Title: Serbp1 – SERPINE1 mRNA-binding protein 1 in Mus musculus [Q9CY58] (entries 1 to 295 of 590)

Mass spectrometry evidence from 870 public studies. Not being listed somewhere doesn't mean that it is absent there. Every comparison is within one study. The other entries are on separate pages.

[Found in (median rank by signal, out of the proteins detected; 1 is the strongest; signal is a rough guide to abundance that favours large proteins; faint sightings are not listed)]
- E0771 cells: no. 31 of 6000 (1 study)
- BMA3.1A7 cells: no. 69 of 5500 (1 study)
- blood progenitor cells: no. 95 of 8300 (1 study)
- Th2 cells: no. 92 of 7200 (2 studies, 39 to 150)
- reticulocytes: no. 57 of 2000 (1 study)
- B16-F10 cells: no. 120 of 7400 (1 study)
- gastruloids: no. 97 of 5000 (1 study)
- skin fibroblasts: no. 100 of 5400 (1 study)
- pancreatic cancer cells: no. 120 of 7100 (1 study)
- RAW264.7 cells (Mus musculus with Streptococcus suis): no. 78 of 2800 (1 study)
- lineage-negative bone marrow cells: no. 96 of 4000 (1 study)
- CLU177 cells: no. 100 of 4100 (1 study)
- Hoxb8-FL cells: no. 80 of 2600 (1 study)
- osteoclasts: no. 93 of 3400 (1 study)
- AML cells: no. 120 of 5600 (1 study)
- ML-1 cells: no. 140 of 7000 (1 study)
- J774A.1 cells: no. 130 of 5900 (1 study)
- posterior presomitic mesoderm: no. 140 of 7400 (1 study)
- spermatocytes: no. 140 of 7000 (1 study)
- head: no. 130 of 5800 (1 study)
- MutuDC cells: no. 140 of 6400 (1 study)
- embryonic cerebral cortex: no. 140 of 6200 (2 studies, 51 to 230)
- Pfa1 cells: no. 110 of 4100 (1 study)
- lung adenocarcinoma cells: no. 140 of 5500 (1 study)
- intestinal organoids: no. 130 of 4600 (3 studies, 130 to 280)
- MPC3 cells: no. 97 of 2500 (1 study)
- pancreatic cancer organoids: no. 140 of 5100 (1 study)
- spermatogonia: no. 150 of 5900 (2 studies, 90 to 210)
- lymph node T cells: no. 170 of 7000 (1 study)
- cytotoxic T cells: no. 160 of 6600 (5 studies, 110 to 340)
- C2C12 myoblasts: no. 86 of 1700 (1 study)
- BV-2 cells: no. 160 of 6000 (5 studies, 14 to 330)
- leukemia stem cells: no. 160 of 6100 (2 studies)
- CGR8 cells: no. 160 of 6000 (1 study)
- anterior presomitic mesoderm: no. 180 of 7500 (1 study)
- renal proximal tubule cells: no. 96 of 2000 (1 study)
- small cell lung cancer cells: no. 160 of 5700 (1 study)
- somites: no. 190 of 7500 (1 study)
- mast cells: no. 180 of 6600 (1 study)
- cancer-associated fibroblasts: no. 160 of 5500 (1 study)
- Hoxb8 progenitor cells: no. 150 of 4800 (1 study)
- Pfa1 embryonic fibroblasts: no. 97 of 1900 (1 study)
- bone marrow monocytes: no. 140 of 4100 (1 study)
- lens: no. 130 of 3100 (2 studies, 100 to 150)
- embryonic stem cells: no. 170 of 4900 (26 studies, middle half 98 to 250)
- spinal cord neural stem cells: no. 180 of 5400 (1 study)
- primary myoblasts: no. 170 of 5000 (2 studies, 160 to 190)
- embryo head: no. 210 of 7400 (1 study)
- KPK cells: no. 150 of 3700 (1 study)
- muscle satellite cells: no. 130 of 2700 (1 study)
- neuroblastoma tumor: no. 230 of 8200 (2 studies, 220 to 230)
- LM3 cells: no. 190 of 5800 (1 study)
- Ba/F3 cells: no. 190 of 4900 (3 studies, 83 to 240)
- CD8+ T cells: no. 220 of 6500 (15 studies, middle half 130 to 270)
- activated splenocytes: no. 200 of 5000 (1 study)
- kidney medullary cells: no. 180 of 4200 (1 study)
- hematopoietic progenitor cells: no. 230 of 6600 (1 study)
- NIH-3T3 cells: no. 180 of 4100 (10 studies, middle half 130 to 260)
- naive CD8+ T cells: no. 200 of 4700 (2 studies, 190 to 210)
- LSK hematopoietic stem and progenitor cells: no. 110 of 1500 (1 study)
- Renca cells: no. 90 of 920 (1 study)
- Neuro-2a cells: no. 220 of 5200 (4 studies, 190 to 460)
- bEnd.3 cells: no. 220 of 5300 (2 studies, 200 to 240)
- thymus: no. 280 of 7800 (3 studies, 170 to 420)
- KP-1 cells: no. 200 of 3600 (1 study)
- spleen B cells: no. 250 of 5900 (2 studies, 240 to 250)
- paw skin: no. 270 of 6900 (2 studies, 210 to 330)
- CD4+ T cells: no. 260 of 6100 (9 studies, middle half 200 to 270)
- blastocyst: no. 210 of 4200 (5 studies, 180 to 280)
- preCFU-E bone marrow progenitors: no. 220 of 4400 (1 study)
- T-cell blasts: no. 220 of 4100 (1 study)
- neural progenitor cells: no. 170 of 2400 (3 studies, 160 to 180)
- EpH4 cells: no. 150 of 1800 (1 study)
- fibroblasts: no. 280 of 6400 (2 studies, 190 to 370)
- natural killer cells: no. 240 of 4600 (2 studies, 210 to 270)
- RAW264.7 cells: no. 220 of 3800 (6 studies, 120 to 540)
- marginal zone B cells: no. 260 of 4900 (1 study)
- cultured hippocampal neurons: no. 250 of 4400 (1 study)
- Th17 cells: no. 250 of 4600 (2 studies, 240 to 260)
- splenic marginal zone B cells: no. 260 of 4900 (1 study)
- preMegE bone marrow progenitors: no. 250 of 4200 (1 study)
- cardiac outflow tract: no. 300 of 6200 (1 study)
- spinal cord stem cell cultures: no. 270 of 4900 (1 study)
- tenocytes: no. 310 of 6200 (1 study)
- neural stem cells: no. 240 of 3600 (4 studies, 46 to 510)
- retinal progenitor cells: no. 280 of 4700 (1 study)
- γδT17 cells: no. 320 of 6100 (1 study)
- Paneth cells (Mus musculus with Salmonella enterica): no. 280 of 4600 (1 study)
- peritoneal exudate cells: no. 280 of 4700 (1 study)
- T cells: no. 290 of 5100 (4 studies, 150 to 450)
- bone marrow pro/pre-B cells: no. 270 of 4200 (1 study)
- embryonic fibroblasts: no. 290 of 4800 (26 studies, middle half 170 to 360)
- fetal liver HSPCs: no. 260 of 3800 (1 study)
- N9 microglia: no. 340 of 6300 (1 study)
- induced regulatory T cells: no. 260 of 3800 (1 study)
- granulosa cells: no. 250 of 3200 (1 study)
- bone marrow inflammatory monocytes: no. 360 of 6700 (1 study)
- Paneth cells: no. 300 of 4600 (1 study)
- LLC cells: no. 330 of 5500 (1 study)
- MC3T3 cells: no. 98 of 480 (1 study)
- spleen: no. 350 of 6100 (13 studies, middle half 270 to 510)
- cortical projection neurons: no. 170 of 1400 (1 study)
- pancreatic epithelial cells: no. 340 of 5400 (1 study)
- PMJ2-R cells: no. 89 of 370 (1 study)
- distal colon: no. 360 of 6000 (1 study)
- intestine: no. 420 of 7600 (3 studies, 290 to 490)
- proximal colon: no. 370 of 5900 (1 study)
- IMG microglial cells: no. 430 of 7700 (2 studies, 340 to 520)
- Hepa 1-6 cells: no. 430 of 7800 (1 study)
- NCU10K cells: no. 290 of 3600 (1 study)
- hematopoietic stem cells: no. 190 of 1500 (3 studies, 74 to 330)
- immortalized bone marrow-derived macrophages: no. 330 of 4400 (5 studies, 38 to 420)
- AML12 cells: no. 320 of 4100 (3 studies, 180 to 1500)
- liver sinusoidal endothelial cells: no. 400 of 6500 (1 study)
- B16 cells: no. 380 of 5600 (1 study)
- RIL-175 cells: no. 220 of 1900 (1 study)
- colon epithelium (Mus musculus with Citrobacter rodentium): no. 400 of 6300 (1 study)
- activated T cells: no. 250 of 2300 (1 study)
- immortalized macrophages: no. 300 of 3400 (2 studies, 150 to 460)
- lung tumor-derived cells: no. 230 of 1800 (1 study)
- lung fibroblasts: no. 470 of 7100 (1 study)
- embryo: no. 420 of 5400 (2 studies, 110 to 730)
- C2C12 cells: no. 450 of 6100 (2 studies, 420 to 470)
- back skin: no. 340 of 3600 (1 study)
- diaphragm: no. 450 of 6100 (1 study)
- round spermatids: no. 460 of 6100 (2 studies, 220 to 690)
- B cells: no. 460 of 6000 (3 studies, 390 to 1100)
- forebrain excitatory neurons: no. 410 of 4700 (1 study)
- MEF cells: no. 430 of 5100 (1 study)
- colonic mucus: no. 240 of 1500 (1 study)
- hepatoma cells: no. 560 of 8600 (1 study)
- pelvis: no. 480 of 6100 (1 study)
- 3T3-L1 adipocytes: no. 330 of 3000 (1 study)
- blood basophils: no. 370 of 3700 (1 study)
- cornea (Mus musculus with Homo sapiens): no. 180 of 830 (1 study)
- activated B cells: no. 550 of 7800 (2 studies, 99 to 990)
- colon (Mus musculus with Citrobacter rodentium): no. 430 of 4700 (1 study)
- hepatocellular carcinoma tumor: no. 210 of 1100 (1 study)
- cecum: no. 410 of 4200 (1 study)
- cultured microglia: no. 530 of 7000 (1 study)
- pluripotent stem cells: no. 530 of 7000 (1 study)
- ovary: no. 530 of 6900 (2 studies, 430 to 630)
- inhibitory forebrain neurons: no. 390 of 3800 (1 study)
- bone marrow-derived macrophages: no. 430 of 4300 (12 studies, middle half 350 to 740)
- mammary tumor cells: no. 340 of 2800 (2 studies, 200 to 490)
- jejunum: no. 540 of 6700 (2 studies, 530 to 560)
- macrophages: no. 500 of 5500 (2 studies, 450 to 540)
- peritoneal macrophages: no. 560 of 6800 (1 study)
- flexor digitorum brevis muscle: no. 280 of 1700 (1 study)
- muscle stem cells: no. 520 of 5900 (2 studies, 80 to 950)
- bone marrow-derived macrophages (Mus musculus with Mycobacterium avium): no. 320 of 2100 (1 study)
- forearm bone: no. 560 of 6400 (1 study)
- CT26 cells: no. 320 of 2100 (1 study)
- cortical GFP-negative cells: no. 440 of 3900 (2 studies, 350 to 530)
- femur: no. 430 of 3700 (2 studies, 380 to 480)
- cornea: no. 230 of 1000 (2 studies, 170 to 290)
- Y1 cells: no. 430 of 3400 (1 study)
- kidney abscess (Mus musculus with Staphylococcus aureus): no. 340 of 2100 (1 study)
- tail tendon: no. 360 of 2300 (1 study)
- reprogrammed hepatocytes: no. 460 of 3800 (1 study)
- neocortex: no. 540 of 5100 (1 study)
- monocytic MDSCs: no. 330 of 1900 (1 study)
- lens fiber cells: no. 370 of 2300 (1 study)
- NSC-34 cells: no. 620 of 6300 (1 study)
- iKras PDAC cells: no. 560 of 5100 (1 study)
- lung tumor: no. 550 of 5000 (2 studies, 330 to 770)
- muscle: no. 470 of 3500 (2 studies, 440 to 500)
- large intestine: no. 690 of 7300 (1 study)
- pancreas: no. 430 of 2700 (5 studies, 110 to 710)
- myeloid-derived suppressor cells: no. 150 of 340 (1 study)
- extensor digitorum longus muscle: no. 480 of 3400 (2 studies, 270 to 690)
- skin: no. 430 of 2600 (4 studies, 360 to 950)
- colon epithelial cells: no. 570 of 4700 (5 studies, 280 to 870)
- microglia: no. 650 of 6000 (9 studies, middle half 470 to 1000)
- cortical neurons: no. 600 of 5100 (8 studies, middle half 360 to 670)
- abscess interface (Mus musculus with Staphylococcus aureus): no. 400 of 2200 (1 study)
- morula: no. 420 of 2400 (4 studies, 310 to 990)
- late 2-cell embryo: no. 630 of 5200 (2 studies, 560 to 710)
- intestinal crypt (Paneth cell-enriched): no. 280 of 1000 (1 study)
- late 1-cell embryo: no. 640 of 5200 (2 studies, 520 to 750)
- Hoxb8-derived macrophages: no. 630 of 5100 (2 studies, 530 to 740)
- splenic CD4+ T cells: no. 360 of 1700 (1 study)
- dorsal root ganglion: no. 790 of 7900 (3 studies, 620 to 800)
- glomerulus: no. 580 of 4200 (5 studies, 290 to 1600)
- stomach: no. 800 of 7700 (3 studies, 560 to 800)
- MII oocytes: no. 660 of 5200 (3 studies, 580 to 1100)
- muscle-tendon junction: no. 560 of 3400 (1 study)
- hippocampal CA pyramidal cell layer: no. 580 of 3800 (1 study)
- ileum: no. 380 of 1600 (3 studies, 350 to 670)
- glomeruli: no. 950 of 9700 (1 study)
- retina: no. 640 of 4400 (13 studies, middle half 420 to 900)
- dentate gyrus granule cell layer: no. 590 of 3700 (1 study)
- lymph node fibroblastic reticular cells: no. 500 of 2800 (1 study)
- TtT/GF cells: no. 430 of 2000 (1 study)
- MH22a cells: no. 780 of 6300 (1 study)
- circle of Willis: no. 620 of 4000 (1 study)
- pericytes: no. 710 of 5000 (1 study)
- GT1-7 cells: no. 620 of 3700 (1 study)
- submandibular gland: no. 640 of 3900 (1 study)
- spinal cord macrophages: no. 940 of 8400 (1 study)
- sublingual gland: no. 640 of 3900 (1 study)
- bone marrow: no. 530 of 2600 (5 studies, 160 to 640)
- pre-B cells: no. 570 of 3000 (2 studies, 76 to 1100)
- liver: no. 700 of 4400 (98 studies, middle half 530 to 920)
- cortical astrocytes: no. 660 of 3900 (2 studies, 500 to 820)
- activated CD4+ T cells: no. 730 of 4600 (2 studies, 640 to 820)
- prefrontal cortex: no. 800 of 5600 (4 studies, 610 to 890)
- colon: no. 630 of 3400 (11 studies, middle half 470 to 900)
- brain endothelial cells: no. 720 of 4300 (5 studies, 370 to 1600)
- soleus muscle: no. 710 of 4200 (7 studies, 270 to 1900)
- peritoneal mast cells: no. 760 of 4700 (1 study)
- thalamus: no. 1000 of 8800 (1 study)
- oocytes and preimplantation embryos: no. 570 of 2600 (1 study)
- forepaw: no. 670 of 3500 (1 study)
- right ventricle: no. 780 of 4800 (4 studies, 600 to 1400)
- podocytes: no. 840 of 5500 (2 studies, 540 to 1200)
- bone marrow-derived dendritic cells: no. 610 of 2900 (2 studies, 570 to 660)
- neural retina: no. 900 of 6200 (2 studies, 520 to 1300)
- cardiomyocytes: no. 670 of 3400 (4 studies, 350 to 2700)
- forebrain: no. 790 of 4700 (2 studies, 700 to 880)
- prostate: no. 640 of 3100 (2 studies, 580 to 700)
- saliva: no. 600 of 2700 (1 study)
- pancreatic islets: no. 880 of 5700 (6 studies, 470 to 1700)
- thoracic aorta: no. 770 of 4400 (2 studies, 310 to 1200)
- calvaria: no. 790 of 4600 (1 study)
- intestinal epithelial cells: no. 1000 of 7300 (1 study)
- cortical cultures: no. 620 of 2700 (2 studies, 170 to 1100)
- calvarial osteoblasts: no. 830 of 4800 (1 study)
- gonadal white adipocytes: no. 1000 of 7600 (1 study)
- triceps brachii muscle: no. 540 of 2000 (1 study)
- gonadal adipose tissue: no. 960 of 6400 (1 study)
- skeletal muscle: no. 700 of 3300 (15 studies, middle half 520 to 820)
- left atrium: no. 890 of 5300 (2 studies, 590 to 1200)
- left ventricle: no. 840 of 4700 (6 studies, 590 to 1900)
- testis: no. 880 of 5200 (9 studies, middle half 560 to 940)
- bone marrow neutrophils: no. 780 of 4000 (3 studies, 430 to 1200)
- glomerular endothelial cells: no. 780 of 4000 (1 study)
- mIMCD-3 cells: no. 890 of 5100 (2 studies, 290 to 1500)
- suprachiasmatic nucleus: no. 490 of 1500 (1 study)
- epididymal white adipose tissue: no. 880 of 4800 (5 studies, 590 to 3100)
- small intestine: no. 990 of 6000 (2 studies, 190 to 1800)
- intestinal dendritic cells: no. 310 of 580 (1 study)
- heart: no. 740 of 3400 (37 studies, middle half 560 to 920)
- cerebral cortex: no. 850 of 4400 (16 studies, middle half 750 to 1200)
- C2C12 myotubes: no. 780 of 3700 (4 studies, 400 to 1200)
- cochlea: no. 500 of 1500 (1 study)
- tibialis anterior muscle: no. 570 of 2000 (3 studies, 490 to 800)
- ileum (Mus musculus with Schistosoma mansoni): no. 420 of 1100 (1 study)
- visceral adipose tissue: no. 1100 of 6300 (2 studies, 1000 to 1100)
- Hoxb8-derived neutrophils: no. 840 of 3900 (1 study)
- right atrium: no. 990 of 5500 (2 studies, 750 to 1200)
- naive CD4+ T cells: no. 790 of 3500 (4 studies, 220 to 2200)
- hepatocytes: no. 980 of 5300 (4 studies, 150 to 1200)
- primary neurons: no. 1300 of 9200 (1 study)
- brown adipose tissue: no. 910 of 4500 (10 studies, middle half 720 to 1000)
- lung: no. 980 of 5000 (20 studies, middle half 640 to 1200)
- gastrocnemius muscle: no. 780 of 3100 (6 studies, 510 to 1000)
- primary hepatocytes: no. 1000 of 4900 (2 studies, 300 to 1700)
- 8-cell embryo: no. 630 of 1900 (4 studies, 570 to 840)
- sciatic nerve: no. 1100 of 5500 (6 studies, 860 to 1400)
- orthotopic ovarian tumor: no. 450 of 930 (1 study)
- brainstem: no. 1000 of 5000 (2 studies, 790 to 1300)
- midbrain: no. 1100 of 5100 (1 study)
- quadriceps muscle: no. 840 of 3100 (3 studies, 400 to 1000)
- alveolar macrophages: no. 960 of 4000 (1 study)
- liver endothelial cells: no. 990 of 4100 (1 study)
- olfactory bulb: no. 1100 of 5200 (2 studies, 460 to 1800)
- MIN6 cells: no. 1200 of 5600 (2 studies, 440 to 1900)
- adipose tissue: no. 1300 of 6500 (1 study)
- oocytes: no. 720 of 2000 (7 studies, 310 to 910)
- tendon: no. 960 of 3600 (1 study)
- pulmonary artery smooth muscle cells: no. 750 of 2200 (1 study)
- brain: no. 1100 of 5000 (43 studies, middle half 840 to 1400)
- germinal vesicle oocytes: no. 1000 of 3800 (2 studies, 730 to 1300)
- cortico-hippocampal neurons: no. 1000 of 3800 (1 study)
- kidney: no. 1200 of 5200 (24 studies, middle half 580 to 1700)
- ventral tegmental area: no. 940 of 3200 (1 study)
- hippocampus: no. 1100 of 4300 (40 studies, middle half 820 to 1600)
- splenic red pulp macrophages: no. 1300 of 6400 (1 study)
- striatum: no. 1200 of 5400 (8 studies, middle half 920 to 1700)
- blood myeloid cells: no. 1300 of 6000 (1 study)
- alveolar type 2 cells: no. 1000 of 3700 (1 study)
- preosteoclasts: no. 1300 of 5600 (1 study)
- corpus callosum: no. 1200 of 5100 (2 studies, 700 to 1800)
- hippocampal neurons: no. 1500 of 7300 (2 studies, 700 to 2300)
- 4-cell embryo: no. 730 of 1700 (4 studies, 670 to 790)
- kidney cortex: no. 740 of 1800 (1 study)
- bone marrow stromal cells: no. 500 of 800 (1 study)
- motor cortex: no. 810 of 2100 (1 study)
- bone marrow-derived dendritic cells (Mus musculus with Murine coronavirus): no. 910 of 2600 (1 study)
- subcutaneous white adipose tissue: no. 1400 of 6100 (3 studies, 970 to 1400)
- cortical cultures (Mus musculus with Human alphaherpesvirus 1): no. 1200 of 4100 (1 study)
- frontal cortex: no. 1400 of 5400 (2 studies, 990 to 1700)
- hypothalamus: no. 1300 of 5000 (8 studies, middle half 1100 to 1400)
- cerebellum: no. 1300 of 4500 (10 studies, middle half 620 to 1400)